Rattus norvegicus Trim28, Transcription intermediary factor 1-beta

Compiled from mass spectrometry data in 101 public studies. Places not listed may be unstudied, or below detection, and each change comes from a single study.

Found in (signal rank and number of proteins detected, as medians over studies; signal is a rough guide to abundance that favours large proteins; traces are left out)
* spermatids  no. 56 of 4200 (1 study)
* spermatocytes  no. 61 of 4300 (1 study)
* thymus  no. 81 of 3800 (1 study)
* heart primordium  no. 110 of 7200 (1 study)
* R28 cells  no. 120 of 4200 (1 study)
* Sertoli cells  no. 160 of 4400 (1 study)
* primitive heart tube  no. 210 of 7100 (1 study)
* oligodendrocyte precursor cells  no. 150 of 3400 (1 study)
* INS-1E cells  no. 220 of 6300 (2 studies, 110 to 340)
* ovary  no. 150 of 2400 (1 study)
* testis  no. 170 of 3000 (4 studies, 140 to 220)
* neurointermediate lobe of pituitary  no. 310 of 7400 (2 studies, 210 to 420)
* atrial cardiomyocytes  no. 240 of 4400 (1 study)
* INS-1 832/13 cells  no. 220 of 3200 (1 study)
* RCS cells  no. 240 of 3400 (1 study)
* bone marrow mesenchymal stromal cells  no. 350 of 7300 (1 study)
* astrocytes  no. 290 of 3700 (1 study)
* cultured neuronal cells  no. 380 of 6300 (1 study)
* cardiomyocyte-neuron co-culture  no. 240 of 2500 (1 study)
* cortical neurons  no. 310 of 3300 (2 studies, 270 to 360)
* INS-1 cells  no. 410 of 5000 (1 study)
* PC12 cells  no. 410 of 3600 (3 studies, 220 to 680)
* submandibular gland  no. 560 of 4700 (1 study)
* spleen  no. 450 of 2600 (1 study)
* NR8383 cells  no. 560 of 3700 (2 studies, 490 to 620)
* lateral septum  no. 580 of 3800 (1 study)
* cerebellum molecular layer  no. 700 of 5100 (1 study)
* retina  no. 240 of 520 (2 studies, 140 to 350)
* medial amygdala  no. 760 of 4500 (1 study)
* ependymal cells  no. 390 of 1100 (1 study)
* cardiomyocytes  no. 640 of 3000 (3 studies, 500 to 750)
* lung  no. 840 of 5100 (3 studies, 810 to 900)
* frontal cortex  no. 900 of 5800 (2 studies, 730 to 1100)
* nucleus accumbens  no. 960 of 5900 (2 studies, 510 to 1400)
* C6 cells  no. 420 of 1100 (2 studies, 410 to 440)
* right atrium  no. 990 of 5700 (1 study)
* left atrium  no. 980 of 5600 (1 study)
* colon  no. 580 of 1800 (1 study)
* cerebellar white matter  no. 980 of 4900 (1 study)
* heart ventricle  no. 670 of 2100 (1 study)
* NR8383 macrophages  no. 530 of 1300 (1 study)
* neocortex  no. 920 of 3300 (1 study)
* medial prefrontal cortex  no. 1200 of 4500 (1 study)
* trigeminal ganglion  no. 1200 of 4800 (1 study)
* hippocampus  no. 1100 of 4200 (10 studies, middle half 1000 to 1200)
* left ventricle  no. 1300 of 5400 (1 study)
* prostate  no. 1200 of 3900 (1 study)
* right ventricle  no. 1400 of 5300 (1 study)
* cerebral cortex  no. 1200 of 3900 (1 study)
* kidney  no. 1300 of 4000 (6 studies, 1000 to 1700)
* glomerulus  no. 1700 of 6200 (1 study)
* cochlea  no. 980 of 2000 (1 study)
* liver  no. 1300 of 3300 (12 studies, middle half 1200 to 1800)
* heart  no. 1500 of 4300 (8 studies, middle half 1200 to 2300)
* visual cortex  no. 1000 of 1900 (1 study)
* brain  no. 1300 of 3000 (8 studies, middle half 1100 to 1400)
* cardiac fibroblasts  no. 1300 of 2800 (1 study)
* kidney tubules  no. 2000 of 5900 (1 study)
* skeletal muscle  no. 1500 of 3400 (1 study)
* spinal cord  no. 2200 of 5500 (4 studies, 790 to 3400)
* primary hepatocytes  no. 1400 of 2200 (1 study)
* heart left ventricle  no. 2000 of 3300 (4 studies, 1500 to 2300)

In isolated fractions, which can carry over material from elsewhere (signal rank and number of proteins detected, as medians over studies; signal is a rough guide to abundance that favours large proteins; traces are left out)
* INS-1E cells, nucleus  no. 110 of 9300 (1 study)
* INS-1E cells, membranes  no. 420 of 9300 (1 study)
* cardiomyocytes, membranes and myofilaments  no. 200 of 1500 (1 study)
* PC12 cells, culture medium  no. 260 of 1900 (1 study)
* INS-1E cells, cytoplasm  no. 500 of 6800 (1 study)
* forebrain, nucleus  no. 190 of 850 (1 study)
* spermatids, manchette  no. 380 of 1700 (1 study)
* cultured neuronal cells, culture medium  no. 590 of 2900 (1 study)
* cultured neurons, membranes  no. 680 of 2300 (1 study)
* L6 myoblasts, membranes  no. 1100 of 6200 (1 study)

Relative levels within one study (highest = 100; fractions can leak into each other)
* testis 100, spleen 36, lung 17, kidney 14, down to skeletal muscle 6
* testis 100, lung 15, kidney 11, skeletal muscle 7
* testis 100, brain 21, kidney 16, liver 15
* microvascular fragment spheroids 100, angiotumoroids 58, tumor cell spheroids 46
* fractions of INS-1E cells: nucleus 100, whole 19, cytoplasm 16, membranes 15

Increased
* membrane-enriched fraction of rat L6 myoblast cell line differentiated into myotubes; 7-day myotubes vs undifferentiated myoblasts: 1.4× (n=3)

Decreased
* angiotumoroids of primary rat breast tumor cells co-cultured with adipose-derived microvascular fragments in low-attachment culture vs spheroids of rat adipose-derived microvascular fragments grown in low-attachment culture; angiotumoroid (tumor cells plus microvascular fragments) vs microvascular fragment spheroid: 1.7× (n=4)
* primary oligodendrocyte precursor cells from neonatal rat cortex, differentiated in culture; 6 days of differentiation vs undifferentiated: 1.8× (n=2)
* secreted proteins in the culture medium of rat PC12 cells; VAMP7 knockout vs wild type: 4.6× (n=3)

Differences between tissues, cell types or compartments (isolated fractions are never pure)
* Rattus norvegicus; cardiac fibroblasts vs cardiomyocytes: 2.8× lower (n=3)
* Rattus norvegicus INS-1E cells; membrane fraction vs total lysate: 1.5× lower (n=3)
* Rattus norvegicus INS-1E cells; nucleus vs total lysate: 4.6× higher (n=3)
* heart tissue of rats; right atrium vs right ventricle: 1.7× higher (n=3)
* Rattus norvegicus; testis vs liver, both fresh frozen: 15× higher (n=4)
* Rattus norvegicus; testis vs kidney: 9.5× higher (n=4)
* Rattus norvegicus; testis vs liver: 5.4× higher (n=3)

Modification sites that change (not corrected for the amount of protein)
* S474 phosphorylation (O08629): differentiated rat L6 myotubes; aripiprazole vs untreated: 2.1× higher (n=4)
* S502 phosphorylation (O08629): rat cardiac cells in an in vitro model of myocardial hypertrophy and fibrosis; myocardial hypertrophy and fibrosis model vs control: 1.7× lower (n=3)
* S502 phosphorylation (O08629): differentiated rat L6 myotubes; DNP vs untreated: 2.9× higher (n=4)